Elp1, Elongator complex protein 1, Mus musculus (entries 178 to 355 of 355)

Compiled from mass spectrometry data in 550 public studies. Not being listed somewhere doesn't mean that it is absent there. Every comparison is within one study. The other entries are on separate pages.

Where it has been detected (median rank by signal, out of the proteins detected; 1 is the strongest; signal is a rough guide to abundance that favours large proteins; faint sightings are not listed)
• liver endothelial cells [no. 2100 of 4100 (1 study)]
• bEnd.3 cells [no. 2400 of 5300 (2 studies, 2000 to 2900)]
• blood myeloid cells [no. 2600 of 6000 (1 study)]
• bone marrow neutrophils [no. 2200 of 4200 (1 study)]
• liver sinusoidal endothelial cells [no. 2800 of 6500 (1 study)]
• ileum [no. 2700 of 6100 (1 study)]
• NCU10K cells [no. 2100 of 3600 (1 study)]
• dentate gyrus [no. 2400 of 4700 (1 study)]
• stomach [no. 3000 of 7700 (3 studies, 2500 to 3200)]
• corpus callosum [no. 2500 of 5100 (2 studies, 2000 to 3000)]
• bone marrow monocytes [no. 2200 of 4100 (1 study)]
• alveolar type 2 cells [no. 2100 of 3700 (1 study)]
• aorta [no. 2400 of 4600 (2 studies, 2200 to 2500)]
• calvaria [no. 2400 of 4600 (1 study)]
• kidney [no. 2800 of 6000 (15 studies, middle half 2400 to 3400)]
• dentate gyrus granule cell layer [no. 2200 of 3700 (1 study)]
• heart [no. 2500 of 4900 (9 studies, middle half 2300 to 3200)]
• RAW264.7 cells (Mus musculus with Streptococcus suis) [no. 1900 of 2800 (1 study)]
• pancreatic cancer cells [no. 3100 of 7100 (1 study)]
• reprogrammed hepatocytes [no. 2200 of 3800 (1 study)]
• brainstem [no. 2600 of 5000 (2 studies, 1900 to 3300)]
• distal colon [no. 2900 of 6000 (1 study)]
• liver [no. 2800 of 5700 (49 studies, middle half 2200 to 3300)]
• calvarial osteoblasts [no. 2600 of 4800 (1 study)]
• lung [no. 3000 of 6600 (11 studies, middle half 2600 to 3500)]
• sciatic nerve [no. 3000 of 6400 (5 studies, 1800 to 4300)]
• peritoneal macrophages [no. 3100 of 6800 (1 study)]
• 3T3-L1 adipocytes [no. 2000 of 3000 (1 study)]
• spleen T cells [no. 2200 of 3300 (1 study)]
• J774A.1 cells [no. 2900 of 5900 (1 study)]
• MII oocytes [no. 2700 of 5200 (2 studies, 2100 to 3400)]
• striatum [no. 2900 of 5700 (7 studies, 1300 to 4400)]
• sperm [no. 2500 of 4200 (1 study)]
• left atrium [no. 2800 of 5500 (1 study)]
• skeletal muscle [no. 2400 of 3800 (5 studies, 2000 to 3100)]
• proximal colon [no. 3000 of 5900 (1 study)]
• jejunum [no. 2900 of 5400 (3 studies, 2200 to 3800)]
• small cell lung cancer cells [no. 2900 of 5700 (1 study)]
• cardiomyocytes [no. 3000 of 5800 (2 studies, 2300 to 3600)]
• lung neutrophils [no. 2500 of 4200 (1 study)]
• cultured microglia [no. 3300 of 7000 (1 study)]
• intestinal epithelial cells [no. 3400 of 7300 (1 study)]
• glomerulus [no. 2800 of 5100 (2 studies, 2600 to 3100)]
• C2C12 myotubes [no. 2400 of 3800 (3 studies, 2100 to 3700)]
• quadriceps muscle [no. 2700 of 4700 (2 studies, 2000 to 3400)]
• late 1-cell embryo [no. 2900 of 5200 (2 studies, 2200 to 3600)]
• mesangial cells [no. 2400 of 3500 (1 study)]
• hippocampal CA pyramidal cell layer [no. 2500 of 3800 (1 study)]
• Hoxb8-derived neutrophils [no. 2500 of 3900 (1 study)]
• gonadal adipose tissue [no. 3200 of 6400 (1 study)]
• oocytes [no. 2500 of 3900 (3 studies, 860 to 2600)]
• frontal cortex [no. 2600 of 4200 (1 study)]
• forearm bone [no. 3300 of 6400 (1 study)]
• macrophages [no. 3000 of 5500 (2 studies, 2500 to 3600)]
• intestinal crypts [no. 2500 of 3800 (2 studies, 2300 to 2700)]
• KPK cells [no. 2500 of 3700 (1 study)]
• submandibular gland [no. 2600 of 3900 (1 study)]
• blastocyst [no. 2800 of 4400 (3 studies, 1600 to 2900)]
• mast cells [no. 3400 of 6600 (1 study)]
• sublingual gland [no. 2600 of 3900 (1 study)]
• splenic red pulp macrophages [no. 3400 of 6400 (1 study)]
• microglia [no. 3400 of 6200 (7 studies, 1300 to 4400)]
• intestine [no. 3700 of 7600 (3 studies, 2500 to 5000)]
• small intestine [no. 3300 of 6000 (2 studies, 3200 to 3400)]
• glomerular endothelial cells [no. 2700 of 4000 (1 study)]
• epididymal white adipose tissue [no. 3400 of 6200 (3 studies, 2500 to 3500)]
• brain endothelial cells [no. 3100 of 4900 (4 studies, 2100 to 3700)]
• pelvis [no. 3500 of 6100 (1 study)]
• bone marrow inflammatory monocytes [no. 3700 of 6700 (1 study)]
• right atrium [no. 3400 of 5500 (2 studies, 3000 to 3700)]
• subcutaneous white adipose tissue [no. 3600 of 6100 (3 studies, 3100 to 3900)]
• femur [no. 3600 of 6200 (1 study)]
• right ventricle [no. 3300 of 5100 (1 study)]
• cortex [no. 3400 of 5400 (2 studies, 2300 to 4500)]
• brown adipose tissue [no. 3700 of 6100 (3 studies, 2700 to 3700)]
• large intestine [no. 4100 of 7300 (1 study)]
• lung fibroblasts [no. 4300 of 7100 (1 study)]

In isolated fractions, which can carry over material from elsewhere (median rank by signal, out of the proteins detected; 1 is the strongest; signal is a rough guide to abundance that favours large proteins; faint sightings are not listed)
• neocortex, 80S ribosomes [no. 280 of 2200 (1 study)]
• mesothelial cells, cytosol [no. 530 of 4200 (1 study)]
• embryonic stem cells, nucleus [no. 540 of 4200 (1 study)]
• embryonic stem cells, mitotic chromosomes [no. 500 of 3100 (1 study)]
• pancreas, soluble fraction [no. 620 of 4000 (1 study)]
• MC3T3-E1 cells, matrix vesicles [no. 430 of 1600 (1 study)]
• pluripotent stem cells, chromatin [no. 810 of 5600 (1 study)]
• spinal cord, insoluble fraction [no. 720 of 3800 (1 study)]
• embryonic stem cells, cytosol [no. 680 of 3300 (1 study)]
• neocortex, polysomes [no. 540 of 2000 (1 study)]
• brain endothelial cells, extracellular vesicles [no. 890 of 4900 (1 study)]
• SCLC cells, extracellular vesicles [no. 610 of 2300 (1 study)]
• C2C12 cells, cytoplasm [no. 1200 of 6900 (1 study)]
• cerebral cortex, synaptoneurosomes [no. 1300 of 8600 (1 study)]
• J774 macrophages, light membranes [no. 820 of 3100 (1 study)]
• epiblast stem cells, chromatin [no. 960 of 4000 (1 study)]
• lung, nuclear extract [no. 1300 of 7400 (1 study)]
• liver, nuclear extract [no. 1300 of 6500 (1 study)]
• bone marrow, cytoplasm [no. 1400 of 7300 (1 study)]
• stem cells, chromatin [no. 1100 of 4300 (1 study)]
• small intestinal epithelial cells, cytosol [no. 1200 of 4900 (1 study)]
• brain, membranes [no. 1100 of 3900 (3 studies, 760 to 1100)]
• primary myoblasts, cytoplasm [no. 1100 of 3800 (1 study)]
• MH-S cells, extracellular vesicles [no. 1200 of 4300 (1 study)]
• gastrocnemius muscle, soluble fraction [no. 1200 of 4300 (1 study)]
• retina, membranes [no. 1200 of 4200 (1 study)]
• bone marrow, membranes [no. 1800 of 8500 (1 study)]
• cortical neuron soma, soma [no. 1600 of 5800 (1 study)]
• embryonic stem cells, chromatin [no. 1600 of 6100 (2 studies, 1300 to 2000)]
• mesothelial cells, membranes [no. 1700 of 6000 (1 study)]
• kidney, nuclear extract [no. 1900 of 7200 (1 study)]
• hippocampus, cytosol [no. 2100 of 7800 (1 study)]
• cerebral cortex, cytosol [no. 2300 of 8200 (1 study)]

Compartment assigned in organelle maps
• cytoplasm [liver]

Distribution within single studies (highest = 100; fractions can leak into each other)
• left atrium 100, right atrium 83, right ventricle 58, left ventricle 29
• blastocyst 100, 8-cell embryo 53, MII oocytes 51, morula 49, down to 4-cell embryo 39
• BV-2 cells 100, cultured microglia 37, microglia 35
• brain 100, bone marrow 97, spleen 89, stomach 64, down to heart 31
• dorsal spinal cord 100, paw skin 48, dorsal root ganglion 43, sciatic nerve 19
• fractions of neural stem cells: cytosol 100, whole 62, nucleus 26
• fractions of 4T1 cells: large extracellular vesicles 100, small extracellular vesicles 88, blebbisomes 70, 2800 g pellet 59, down to motile vesicles 13

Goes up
• LPS + IL-4 stimulation vs naive [primary B cells from mouse lymph nodes, activated in culture]: 1.5-fold (n=3)
• activated vs naive [primary B cells from mouse lymph nodes]: 1.8-fold (n=3)
• LPS and IL-4 (24 h) vs naive [CD19+ B cells sorted from lymph nodes of adult C57BL/6 mice]: 1.5-fold (n=3)
• anti-CD40 + IL-4 (40 h) vs naive [B cells purified from lymph nodes of adult C57BL/6 mice]: 1.6-fold (n=3)
• anti-IgM (40 h) vs naive [B cells purified from lymph nodes of adult C57BL/6 mice]: 2.1-fold (n=3)
• anti-IgM + anti-CD40 (40 h) vs naive [B cells purified from lymph nodes of adult C57BL/6 mice]: 2.2-fold (n=3)
• anti-IgM + anti-CD40 + IL-4 (40 h) vs naive [B cells purified from lymph nodes of adult C57BL/6 mice]: 2.2-fold (n=3)
• anti-IgM + IL-4 (40 h) vs naive [B cells purified from lymph nodes of adult C57BL/6 mice]: 2.1-fold (n=3)
• blastocyst vs full-grown oocyte [blastocysts from C57BL/6J female x PWK/PhJ male mice, cultured in vitro from 8-cell embryos vs full-grown oocytes of C57BL/6J female mice]: 2.6-fold (n=2)
• CD3/CD28 stimulation for 48 h vs not stimulated, Foxk1 knockout [CD8+ T cells from wild-type mice]: 2-fold (n=4)
• day 3 vs day 0 of reprogramming, wild-type [mouse embryonic fibroblasts and early iPSC colonies during reprogramming with Yamanaka factors]: 2.1-fold (n=3)
• day 3 vs day 0 of reprogramming, CYLD-deficient [mouse embryonic fibroblasts and early iPSC colonies during reprogramming with Yamanaka factors]: 2.4-fold (n=3)
• Foxn1 overexpression vs GFP control, both in normoxia [cultured mouse keratinocytes co-cultured with dermal fibroblasts]: 1.8-fold
• ethanol vs untreated, in wild-type cells [mouse kidney medullary (KM) cells]: 2.4-fold (n=3)
• ethanol vs untreated, in Bbs4 knockout cells [mouse kidney medullary (KM) cells]: 2.7-fold (n=3)
• hepatocyte-specific Atg7 knockout vs control [cytoplasmic fraction of livers from 3-month-old C57BL/6 mice]: 2.4-fold
• hepatocyte Atg7 knockout with p62 S351A vs control [cytoplasmic fraction of livers from 3-month-old C57BL/6 mice]: 2.1-fold
• 32 °C vs 37 °C, both in 350 mOsm/l medium [quiescent primary lung fibroblasts from mice, grown to confluence in culture]: 1.7-fold (n=2)
• 4F mini-oocytes (day 21) vs in vivo fully grown oocytes [oocyte-like cells (mini-oocytes) induced in culture from mouse embryonic stem cells vs fully grown oocytes collected from ovaries of mice]: 1.9-fold (n=3)
• 8F mini-oocytes (day 21) vs in vivo fully grown oocytes [oocyte-like cells (mini-oocytes) induced in culture from mouse embryonic stem cells vs fully grown oocytes collected from ovaries of mice]: 2.1-fold (n=3)
• 24 h activation with anti-CD3/CD28 vs resting, young mice [naive CD4+ T cells purified from spleens of mice]: 1.9-fold (n=3)

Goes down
• 4 weeks vs 1 week of age [brain of C57BL/6J mice]: 2-fold (n=9)
• sorafenib vs DMSO [C2C12 mouse myotubes]: 1.7-fold (n=3)
• Acly shRNA knockdown vs control [mouse C3H10T1/2 cells]: 1.6-fold (n=3)
• CYLD-deficient vs wild-type, day 3 of reprogramming [mouse embryonic fibroblasts and early iPSC colonies during reprogramming with Yamanaka factors]: 1.5-fold (n=3)
• Elp3 knockout vs control, both with 50 nM rapamycin [mouse EPP2 pancreatic cancer cells with doxycycline-induced Cas9]: 1.8-fold (n=5)
• day 4 neutrophils vs day 0 progenitors, control cells [neutrophils differentiated from mouse Hoxb8 cells for 4 days vs mouse Hoxb8 cell-derived progenitors, before differentiation]: 1.8-fold (n=3)
• LPS (6 h) vs untreated, in MARCKS knockout cells [immortalized mouse macrophages with CRISPR MARCKS knockout]: 1.6-fold (n=3)
• LPS (24 h) vs untreated, in MARCKS knockout cells [immortalized mouse macrophages with CRISPR MARCKS knockout]: 1.5-fold (n=3)
• differentiated enterocyte-like state (Wnt inhibition with IWP-2) vs crypt-like state (Wnt stimulation with CHIR99021) [mini-gut organoids grown from mouse Lgr5+ intestinal stem cells in Matrigel]: 1.5-fold (n=3)
• differentiated (Wnt inhibition, IWP-2) vs crypt-like (Wnt stimulation, CHIR99021) [mini-gut organoids grown in Matrigel from mouse Lgr5+ intestinal stem cells]: 1.6-fold (n=3)
• 4 weeks vs 1 week of age [kidney of C57BL/6J mice]: 1.7-fold (n=10)
• p62 T352A knock-in vs p62 wild type, both with hepatocyte Atg7 knockout [cytoplasmic fraction of livers from 3-month-old C57BL/6 mice]: 1.7-fold
• day 21 vs day 7 of osteogenic differentiation [matrix vesicles isolated from extracellular matrix of MC3T3-E1 mouse osteoblast cultures]: 1.8-fold (n=3)
• valinomycin with oleic acid vs valinomycin alone [mouse NIH-3T3 fibroblasts]: quantified only in Valinomycin (n=3)
• postnatal day 15 vs day 10 [oocytes isolated from mouse ovaries]: 2-fold (n=6)
• Maea conditional knockout vs wild type [sorted blood reticulocytes of mice]: 1.3-fold (n=3)

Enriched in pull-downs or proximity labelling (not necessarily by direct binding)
• TurboID-expressing cells vs untransduced cells, both with biotin and PBS [streptavidin pull-downs of biotinylated proteins from BV-2 mouse microglia expressing TurboID alone vs streptavidin pull-downs of biotinylated proteins from untransduced BV-2 mouse microglia]: quantified only in TurboID PBS (n=3)
• BRD2 (anti-mAID) pull-down vs IgG control [anti-mAID pull-downs from nuclear extracts of mouse embryonic stem cells with endogenous BRD2-mAID-V5]: quantified only in BRD2 pull-down (n=3)
• anti-TPR IP vs control rabbit serum IP [immunoprecipitates from wild-type E16.5 foetal testes of mice]: quantified only in TPR IP (n=3)
• BirA*-palladin proximity labelling vs BirA* control [streptavidin pull-downs of biotinylated proteins from mouse im-PSC-C2 pancreatic fibroblasts]: 2.3-fold (n=3)
• PROX1 pull-down vs IgG control, with benzonase [benzonase-treated chromatin immunoprecipitates from formaldehyde-crosslinked liver of C57BL/6N mice]: 2.1-fold (n=4)

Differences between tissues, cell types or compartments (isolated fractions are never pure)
• MoVes vs small EVs [extracellular vesicles from mouse 4T1 breast cancer cells]: 4.9-fold lower (n=3)
• MoVes vs large EVs [extracellular vesicles from mouse 4T1 breast cancer cells]: 7.3-fold lower (n=3)
• isolated brain endothelial cells vs full brain tissue [Mus musculus]: 1.9-fold lower (n=4)
• dorsal spinal cord vs dorsal root ganglia [Mus musculus]: 2.3-fold higher (n=6)
• kidney vs brain [Mus musculus]: 1.7-fold lower (n=2)
• kidney vs brain [Mus musculus]: 1.6-fold lower (n=2)
• kidney vs liver, ZT4 [Mus musculus nuclear extract]: 1.6-fold lower (n=3)
• kidney vs liver, ZT7 [Mus musculus nuclear extract]: 1.9-fold lower (n=3)
• left atrium vs left ventricle [heart tissue of mice]: 3.5-fold higher (n=3)
• liver vs brain [Mus musculus]: 1.4-fold lower (n=2)
• lung vs liver, ZT7 [Mus musculus nuclear extract]: 1.6-fold lower (n=3)
• nucleus vs whole cell input [mouse neural stem cells]: 2.4-fold lower (n=4)
• nucleus vs cytosol [mouse neural stem cells]: 3.9-fold lower (n=4)
• podocytes vs endothelial cells [Mus musculus]: 1.8-fold higher (n=5)
• TIS vs parental cell lysate [Mus musculus T-cell blasts]: 11-fold lower (n=3)
• exosomes vs parental cell lysate [Mus musculus T-cell blasts]: 15-fold lower (n=3)
• exosomes vs parental cell lysate [Mus musculus T-cell blasts]: 2.1-fold lower (n=3)